# Proteome of human hair shafts pooled from two body sites of an adult male

Hair shafts from an adult man were washed and then heated overnight in detergent with a reducing agent. This breaks the disulfide-rich keratin network so the proteins can be alkylated and digested with trypsin for mass spectrometry. The shaft is built from dead, cornified cells, so its protein content reflects what the follicle made before the cells keratinized. Hair from two anatomical sites of the same donor was combined here.

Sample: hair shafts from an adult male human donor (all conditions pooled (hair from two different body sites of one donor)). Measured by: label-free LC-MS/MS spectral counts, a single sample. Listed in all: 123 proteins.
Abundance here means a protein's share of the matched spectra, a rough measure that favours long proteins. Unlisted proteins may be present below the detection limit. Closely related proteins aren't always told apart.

• KRT85 [P78386]; 320000 ppm
• KRT33A [O76009]; 190000 ppm
• KRT86 [O43790]; 140000 ppm
• KRT33B [Q14525]; 56000 ppm
• KRT31 [Q15323]; 38000 ppm
• KRT34 [O76011]; 24000 ppm
• KRT81 [Q14533]; 22000 ppm
• KRT38 [O76015]; 21000 ppm
• DSP [P15924]; 19000 ppm
• KRT35 [Q92764]; 17000 ppm
• KRT83 [P78385]; 11000 ppm
• KRT82 [Q9NSB4]; 11000 ppm
• KRT32 [Q14532]; 7800 ppm
• KRT39 [Q6A163]; 6100 ppm
• SELENBP1 [Q13228]; 5900 ppm
• SFN [P31947]; 5300 ppm
• H4C1 [P62805]; 5300 ppm
• DSG4 [Q86SJ6]; 4800 ppm
• JUP [P14923]; 4500 ppm
• H2BC5 [P58876]; 4100 ppm
• H2AC4/H2AC1 [P04908]; 4000 ppm
• TGM3 [Q08188]; 3200 ppm
• KRTAP24-1 [Q3LI83]; 2700 ppm
• TUBA1B [P68363]; 2700 ppm
• UBA52 [P62987]; 2200 ppm
• LGALS7 [P47929]; 2200 ppm
• PPIA [P62937]; 2200 ppm
• HEPHL1 [Q6MZM0]; 2000 ppm
• VSIG8 [P0DPA2]; 1900 ppm
• KRT37 [O76014]; 1900 ppm
• LGALS3 [P17931]; 1800 ppm
• KRT75 [O95678]; 1800 ppm
• CALHM4 [Q5JW98]; 1700 ppm
• CALML3 [P27482]; 1700 ppm
• LAP3 [P28838]; 1500 ppm
• PKP1 [Q13835]; 1400 ppm
• TRIM29 [Q14134]; 1400 ppm
• FABP5 [Q01469]; 1400 ppm
• ANXA2 [P07355]; 1300 ppm
• ATP5F1B [P06576]; 1300 ppm
• KRT7 [P08729]; 1300 ppm
• FABP4 [P15090]; 1200 ppm
• PRDX6 [P30041]; 1200 ppm
• HSPB1 [P04792]; 1200 ppm
• ALDH2 [P05091]; 1200 ppm
• PKP3 [Q9Y446]; 1100 ppm
• LRRC15 [Q8TF66]; 1100 ppm
• H1-4 [P10412]; 1100 ppm
• TUBB4B [P68371]; 1100 ppm
• VDAC2 [P45880]; 1100 ppm
• CRYAB [P02511]; 1100 ppm
• HSPA8 [P11142]; 1100 ppm
• ACTG1 [P63261]; 1000 ppm
• LMNA [P02545]; 1000 ppm
• S100A3 [P33764]; 950 ppm
• H1-5 [P16401]; 950 ppm
• ATP5F1A [P25705]; 950 ppm
• BLMH [Q13867]; 900 ppm
• TPI1 [P60174]; 900 ppm
• GGH [Q92820]; 900 ppm
• EEF2 [P13639]; 730 ppm
• KRT40 [Q6A162]; 730 ppm
• KRTAP13-2 [Q52LG2]; 670 ppm
• H3-3A [P84243]; 670 ppm
• MACROH2A1 [O75367]; 620 ppm
• LYG2 [Q86SG7]; 620 ppm
• CS [O75390]; 620 ppm
• ENO1 [P06733]; 620 ppm
• GAPDH [P04406]; 560 ppm
• HNRNPA1 [P09651]; 560 ppm
• SERPINB5 [P36952]; 560 ppm
• ANXA1 [P04083]; 560 ppm
• DUSP14 [O95147]; 500 ppm
• PGK1 [P00558]; 500 ppm
• RPS16 [P62249]; 500 ppm
• KRT9 [P35527]; 450 ppm
• MDH2 [P40926]; 450 ppm
• KRT6A [P02538]; 450 ppm
• CTNNB1 [P35222]; 450 ppm
• EIF4A1 [P60842]; 450 ppm
• CSNK1A1 [P48729]; 390 ppm
• CALML5 [Q9NZT1]; 390 ppm
• SERPINB13 [Q9UIV8]; 390 ppm
• KRT5 [P13647]; 390 ppm
• KRT80 [Q6KB66]; 390 ppm
• KRT14 [P02533]; 390 ppm
• PLCD1 [P51178]; 390 ppm
• GPNMB [Q14956]; 340 ppm
• LDHA [P00338]; 340 ppm
• RPS9 [P46781]; 340 ppm
• SLC25A5 [P05141]; 340 ppm
• HNRNPH1 [P31943]; 340 ppm
• PABPC1 [P11940]; 340 ppm
• TXNRD1 [Q16881]; 340 ppm
• NEU2 [Q9Y3R4]; 280 ppm
• PLEC [Q15149]; 280 ppm
• GSTP1 [P09211]; 280 ppm
• HSPD1 [P10809]; 280 ppm
• PKM [P14618]; 280 ppm
• YWHAE [P62258]; 280 ppm
• PLD3 [Q8IV08]; 220 ppm
• RPLP2 [P05387]; 220 ppm
• S100A16 [Q96FQ6]; 220 ppm
• CRYBG1 [Q9Y4K1]; 220 ppm
• CFL1 [P23528]; 220 ppm
• TGM1 [P22735]; 220 ppm
• LDHB [P07195]; 220 ppm
• RPLP0 [P05388]; 170 ppm
• RPSA2 [A0A8I5KQE6]; 170 ppm
• KRT25 [Q7Z3Z0]; 170 ppm
• KRT36 [O76013]; 170 ppm
• P4HB [P07237]; 170 ppm
• HEXB [P07686]; 170 ppm
• CKMT1A [P12532]; 170 ppm
• PPL [O60437]; 170 ppm
• ALDOA [P04075]; 170 ppm
• DHCR7 [Q9UBM7]; 170 ppm
• HSD17B4 [P51659]; 170 ppm
• ACADVL [P49748]; 170 ppm
• S100A6 [P06703]; 170 ppm
• RAN [P62826]; 170 ppm
• EEF1A1 [P68104]; 170 ppm
• VCP [P55072]; 170 ppm

Hair-type (trichocyte) keratins such as KRT85, KRT33A, KRT86 and KRT31 dominate the top of the list, as expected for the shaft cortex and cuticle. Desmosome components (desmoplakin, desmoglein-4, plakoglobin, plakophilin-1) and the cross-linking enzyme TGM3 are also prominent, reflecting the cell junctions and isopeptide bonds of cornified cells. Values are each protein's share of the sample's spectra, not absolute amounts.